## NRGN, Neurogranin, Homo sapiens

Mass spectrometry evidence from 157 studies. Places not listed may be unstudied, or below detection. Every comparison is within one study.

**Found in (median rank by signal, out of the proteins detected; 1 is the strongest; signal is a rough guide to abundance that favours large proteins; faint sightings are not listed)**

perirhinal cortex	no. 34 of 4900 (1 study)
entorhinal cortex	no. 65 of 4800 (1 study)
CA1 region of hippocampus	no. 82 of 5300 (1 study)
dorsolateral prefrontal cortex	no. 91 of 2800 (1 study)
platelets	no. 330 of 3500 (5 studies, 170 to 520)
middle temporal gyrus	no. 330 of 3200 (1 study)
sensorimotor cortex	no. 340 of 3200 (1 study)
occipital cortex	no. 380 of 3800 (1 study)
parietal cortex	no. 460 of 3700 (1 study)
white matter	no. 460 of 3600 (3 studies, 150 to 4400)
Ewing sarcoma cells	no. 680 of 7300 (1 study)
brain	no. 530 of 4500 (4 studies, 110 to 770)
cerebral cortex	no. 580 of 4700 (4 studies, 74 to 2200)
substantia nigra	no. 550 of 3400 (2 studies, 430 to 680)
temporal lobe	no. 590 of 3800 (1 study)
frontal cortex	no. 580 of 3500 (4 studies, 330 to 2300)
hippocampus	no. 720 of 4200 (3 studies, 77 to 1100)
telencephalic organoids	no. 890 of 5900 (1 study)
blood platelets	no. 680 of 2600 (4 studies, 140 to 1600)
THP-1 macrophages	no. 1100 of 4900 (5 studies, 590 to 1600)
glioblastoma	no. 1100 of 4300 (2 studies, 450 to 1700)
Kasumi-1 cells	no. 1300 of 4500 (1 study)
monocytes	no. 1100 of 3100 (2 studies, 1000 to 1300)
hippocampal graft (Homo sapiens with Mus musculus)	no. 2000 of 7600 (1 study)
peripheral blood mononuclear cells	no. 1900 of 6300 (3 studies, 270 to 3100)
high-grade glioma	no. 1400 of 3500 (2 studies, 1200 to 1600)
premotor cortex	no. 1600 of 3700 (1 study)
prefrontal cortex	no. 1900 of 5000 (2 studies, 700 to 3200)
neuroblastoma cells	no. 1800 of 3800 (1 study)
EA.hy926 cells	no. 2700 of 7900 (2 studies, 1400 to 4000)
mobilized peripheral blood CD34+ cells	no. 2900 of 8300 (1 study)
umbilical vein endothelial cells	no. 2500 of 5900 (2 studies, 2200 to 2900)
temporal cortex	no. 2500 of 5300 (1 study)
MDA-MB-231 cells	no. 2500 of 5700 (5 studies, 1600 to 5500)
SK-N-BE(2) cells	no. 3100 of 7600 (1 study)
glomerulus	no. 2000 of 2900 (2 studies, 1200 to 2700)
melanoma tumor	no. 1900 of 2700 (1 study)
MV4-11 cells	no. 2900 of 5600 (2 studies, 1400 to 4400)
SH-SY5Y cells	no. 3500 of 7300 (4 studies, 2900 to 4500)
DKFZ-BT40 cells	no. 3000 of 5600 (1 study)
LX-2 cells	no. 3600 of 7300 (2 studies, 2100 to 5200)
leukemic stem/progenitor cells	no. 3800 of 7800 (1 study)
NCI-H660 cells	no. 4200 of 9500 (1 study)
Merkel cell carcinoma xenograft tumor (Homo sapiens with Mus musculus)	no. 4600 of 11000 (1 study)
DKFZ-BT66 cells	no. 3500 of 5700 (1 study)
CD34+ hematopoietic stem/progenitor cells	no. 4000 of 7000 (1 study)
BLM cells	no. 4300 of 7700 (1 study)
pancreatic neuroendocrine neoplasm	no. 4100 of 7000 (1 study)
KCNR cells	no. 4600 of 8700 (1 study)
HEL cells	no. 3700 of 5500 (1 study)
PC-3 cells	no. 4400 of 7500 (4 studies, 3700 to 6100)
HAP1 cells	no. 4700 of 8300 (2 studies, 4200 to 5200)
peripheral blood leukemia cells	no. 3900 of 5800 (1 study)
cerebral organoids	no. 4000 of 6100 (1 study)
microglia	no. 4400 of 7200 (1 study)
WM239A cells	no. 4400 of 7100 (1 study)
SK-MEL-147 cells	no. 4700 of 8000 (1 study)
MAST109 cells	no. 4900 of 8700 (1 study)
HEK293 cells	no. 4700 of 7800 (6 studies, 3600 to 7300)
T-REx-293 cells	no. 5100 of 8900 (1 study)
K562 cells	no. 4700 of 7700 (2 studies, 4400 to 5000)
A2780 cells	no. 4600 of 7300 (1 study)
1BR3-hTERT cells	no. 4700 of 7400 (1 study)
U937 cells	no. 4400 of 6400 (3 studies, 1200 to 4700)
MFM223 and MDA-MB-231 cells	no. 4600 of 6900 (1 study)
LPS141 cells	no. 5000 of 8200 (1 study)
U1 cells (Homo sapiens with Human immunodeficiency virus 1)	no. 4500 of 6400 (1 study)
kidney endothelial cells	no. 5200 of 8500 (1 study)
LM2 cells	no. 4900 of 7400 (1 study)
RKO cells	no. 4900 of 7300 (3 studies, 4700 to 5100)
A375 cells	no. 5200 of 8100 (3 studies, 3400 to 6300)
trophectoderm-like cells	no. 5500 of 8600 (1 study)
lung endothelial cells	no. 5500 of 8500 (1 study)
MD55A3 cells	no. 5300 of 7700 (1 study)
prostate cancer cells	no. 5600 of 8400 (2 studies, 4900 to 6300)
NALM-6 cells	no. 5600 of 8100 (1 study)
Mast97 cells	no. 5900 of 8700 (1 study)
HEK293 Flp-In cells	no. 5800 of 8400 (1 study)
cardiac endothelial cells	no. 5800 of 8400 (1 study)
IMR-90 cells	no. 5900 of 8500 (1 study)

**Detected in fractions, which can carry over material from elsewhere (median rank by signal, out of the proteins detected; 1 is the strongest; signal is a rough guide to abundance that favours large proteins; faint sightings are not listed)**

hippocampus, lysis buffer extract	no. 63 of 4300 (1 study)
caudate nucleus, extracellular vesicles	no. 36 of 840 (1 study)
hippocampus, extracellular vesicles	no. 44 of 870 (1 study)
prefrontal cortex, extracellular vesicles	no. 43 of 820 (1 study)
brain, total lysate	no. 51 of 1100 (1 study)
hippocampus, RIPA buffer extract	no. 100 of 4200 (1 study)
substantia nigra, neuromelanin granules	no. 86 of 1800 (1 study)
glioblastoma CUSA fluid, <10 kDa fraction	no. 18 of 59 (1 study)
MDA-MB-231 cells, perchloric acid-soluble fraction	no. 150 of 540 (1 study)
frontal cortex, sarkosyl-insoluble fraction	no. 320 of 2100 (1 study)
blood plasma, extracellular vesicles	no. 240 of 1100 (2 studies, 56 to 430)
frontal cortex, aggregate-depleted supernatant	no. 430 of 1500 (1 study)
brain, sarkosyl-insoluble fraction	no. 610 of 2500 (1 study)
platelets, secretome	no. 560 of 1900 (1 study)
white matter, extracellular vesicles	no. 1000 of 3500 (1 study)
cerebral cortex, synaptoneurosomes	no. 1600 of 5400 (1 study)
angular gyrus, sarkosyl-insoluble fraction	no. 2200 of 7500 (1 study)

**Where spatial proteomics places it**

cytosol	U2OS cells, HEK293 cells

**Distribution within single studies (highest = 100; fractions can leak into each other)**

SH-4 cells 100, A375 cells 39, SK-MEL-1 cells 34, SK-MEL-3 cells 23, down to G-361 cells 13
TMD5 cells 100, LC4-1 cells 39, 697 cells 27, COG-LL-319h cells 27, down to COG-LL-332h cells 3
NOMO-1 cells 100, K562 cells 53, MOLM-16 cells 34

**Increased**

human A673 Ewing sarcoma cells | 3D culture vs 2D adherent culture, control shGFP cells | 1.6× (n=3)
primary B cells isolated from human peripheral blood and cultured | EBV infection (4 days) vs uninfected | 5.1× (n=3)
primary B cells isolated from human peripheral blood and cultured | EBV infection (7 days) vs uninfected | 5.6× (n=3)
primary B cells isolated from human peripheral blood and cultured | EBV infection (14 days) vs uninfected | 3.5× (n=3)
primary B cells isolated from human peripheral blood and cultured | EBV infection (28 days) vs uninfected | 2.8× (n=3)
cultured human cells (FamC set) | Torin vs DMSO | 1.6× (n=4)
embryoid bodies differentiated from human hi12 iPSCs vs human hi12 induced pluripotent stem cells | embryoid bodies vs iPSCs | 12× (n=3)
patient-derived GNS166 glioma stem cells cultured as adherent neural stem cell cultures | 5 µM FRB44 vs untreated | 1.7× (n=4)
patient-derived GNS166 glioma stem cells cultured as adherent neural stem cell cultures | 5 µM FRB56 vs untreated | 1.9× (n=4)
human GSC456 glioblastoma stem cells | YRDC knockdown vs control knockdown, both in high threonine medium | 1.7× (n=4)
human IMR90 lung fibroblasts | replicative senescence vs proliferative cells | 1.7× (n=4)
human iPSC-derived NGN2-induced glutamatergic neurons | differentiation time point 10 vs time point 1 | 22× (n=2)
human Ff-I01 iPSCs differentiated into hepatocyte-like cells in 2D culture | day 9 of differentiation vs day 0 iPSCs | 4.7× (n=3)
human Ff-I01 iPSCs differentiated into hepatocyte-like cells in 2D culture | day 11 of differentiation vs day 0 iPSCs | 14× (n=3)
human Ff-I01 iPSCs differentiated into hepatocyte-like cells in 2D culture | day 13 of differentiation vs day 0 iPSCs | 23× (n=3)
human Ff-I01 iPSCs differentiated into hepatocyte-like cells in 2D culture | day 17 of differentiation vs day 0 iPSCs | 20× (n=2)
human Ff-I01 iPSCs differentiated into hepatocyte-like cells in 2D culture | day 21 of differentiation vs day 0 iPSCs | 15× (n=3)
human JMSU1 bladder cancer cells | erdafitinib-resistant vs parental | 1.6× (n=3)
human K562 chronic myeloid leukemia cells and their imatinib-resistant derivative ImR | imatinib-resistant ImR vs parental K562, both drug-free | 4.7× (n=4)
human OCI-Ly8 diffuse large B cell lymphoma cells | DOT1L inhibitor plus EZH2 inhibitor vs DMSO | 2.4× (n=4)
human SH-SY5Y neuroblastoma cells | FT671 vs DMSO, undifferentiated | 1.5× (n=3)
human WERI-RB1 retinoblastoma cells | etoposide-resistant WERI-ETOR vs parental WERI-RB1 | 2× (n=5)

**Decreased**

human 1BR3-hTERT immortalized fibroblasts | 6 Gy irradiation (48 h) vs untreated, in PBRM1 knockout cells | 2.2× (n=2)
human A673 Ewing sarcoma cells with doxycycline-inducible EWSR1-FLI1 shRNA | doxycycline-induced EWSR1-FLI1 knockdown vs untreated | 3.1× (n=3)
primary B cells isolated from human peripheral blood and cultured | EBV infection (2 days) vs uninfected | 1.8× (n=3)
brain microvessels isolated from post-mortem human cortex | development group (neonates and infants) vs children and adults | 2.5× (n=10)
cultured human cells | covalent PIN1 inhibitor CL74 vs DMSO | 1.6× (n=2)
cultured human cells (FamC set) | Torin plus ATR inhibitor vs Torin alone | 1.3× (n=4)
frontal cortex tissue homogenates from human donors | Alzheimer's disease (Braak 4-6) vs non-demented controls (Braak 0-3) | 1.6× (n=30)
human HEK293 cells | BI03058451 (1 µM, 24 h) vs DMSO | 1.9× (n=3)
human HEK293 cells | cycloheximide (100 µg/ml, 24 h) vs DMSO | 1.7× (n=3)
human HEK293 cells | CC-885 (1 µM, 24 h) vs DMSO | 1.6× (n=3)
human HEK293T cells | MG132 vs DMSO in complete medium | 2.2× (n=4)
human HEK293T cells | MLN4924 vs DMSO in complete medium | 1.6× (n=4)
human HEK293T cells | MG132 vs DMSO in cysteine-free medium | 2.4× (n=4)
day-12 induced neurons derived from human H9 embryonic stem cells | ATG12 knockout vs wild type | 1.5× (n=3)
immortalized human KM155C25 skeletal muscle satellite cells | differentiation day 2 (48 h) vs proliferating myoblasts (day -1) | 1.5× (n=3)
immortalized human KM155C25 skeletal muscle satellite cells | differentiation day 3 (72 h) vs proliferating myoblasts (day -1) | 1.9× (n=3)
immortalized human KM155C25 skeletal muscle satellite cells | differentiation day 4 (96 h) vs proliferating myoblasts (day -1) | 2.3× (n=3)
human LX2 hepatic stellate cells | A-83-01 vs no inhibitor, both with TGFb | 1.6× (n=3)
human LX2 hepatic stellate cells | 25% cell-free amniotic fluid vs none, both with TGFb | 1.8× (n=3)
human MHH-ES-1 Ewing sarcoma cells with doxycycline-inducible EWSR1-FLI1 shRNA | doxycycline-induced EWSR1-FLI1 knockdown vs untreated | 6.9× (n=3)
human MIA PaCa-2 pancreatic cancer cells | JPH203 vs untreated | 1.6× (n=3)
human MOLM-14 acute myeloid leukemia cells | 100 nM crenolanib vs DMSO control | 1.6× (n=3)
human MOLM-14 acute myeloid leukemia cells | crenolanib plus HPI-1 combination vs DMSO control | 2.1× (n=3)
human NCI-H660 cells | compound T (48 h) vs DMSO | 2.4× (n=3)
human OMM2.5 uveal melanoma cells expressing Cas9 with a doxycycline-inducible CDS2 sgRNA | doxycycline-induced CDS2 knockout vs DMSO vehicle | 1.8× (n=3)
human PC3 cells | compound T (48 h) vs DMSO | 2.1× (n=3)
human PC-3 prostate cancer cells | β-boswellic acid (50 µM, 48 h) vs untreated | 1.7× (n=3)
human SH-SY5Y neuroblastoma cells | differentiation for 10 days vs undifferentiated, wild type | quantified only in WT undifferentiated (n=3)
PMA-differentiated human THP-1 macrophages | MVA infection (12 h) vs mock-infected (12 h) | 3× (n=2)
PMA-differentiated human THP-1 macrophages | MVA infection with cytosine arabinoside (12 h) vs mock-infected (12 h) | 2.6× (n=2)
PMA-differentiated human THP-1 macrophages | heat-inactivated MVA (12 h) vs mock-infected (12 h) | 1.5× (n=2)
PMA-differentiated human THP-1 macrophages stimulated with LPS and IFNγ for 3 h | 2-bromopalmitate vs DMSO vehicle | 1.8× (n=3)
human U937 promonocytic cells | DON vs untreated | 1.4× (n=3)

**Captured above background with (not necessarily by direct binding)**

GlcNAz click-chemistry pull-downs from human HEK293T cells | GlcNAz labeling vs no GlcNAz | 5.5× (n=3)

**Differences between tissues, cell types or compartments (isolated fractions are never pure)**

extracellular vesicles isolated by density gradient from postmortem brain tissue of individuals with Alzheimer's disease | density fraction 4 (endo-lysosomal-enriched EVs) vs fraction 1 (plasma membrane-enriched EVs) | 3.2× lower (n=8)
extracellular vesicles isolated by density gradient from postmortem brain tissue of individuals with Alzheimer's disease | density fraction 7 (mitochondria-enriched EVs) vs fraction 4 (endo-lysosomal-enriched EVs) | 6.2× lower (n=8)
extracellular vesicles isolated by density gradient from postmortem brain tissue of individuals with Alzheimer's disease | density fraction 8 vs fraction 1 | 9.9× lower (n=5)
cortical brain tissue of healthy adult humans | isolated cerebral vessels vs bulk cortical tissue | 9.6× lower (n=4)
Homo sapiens | immortalized HCMEC/D3 cells vs primary HBMVEC | 1.7× lower (n=3)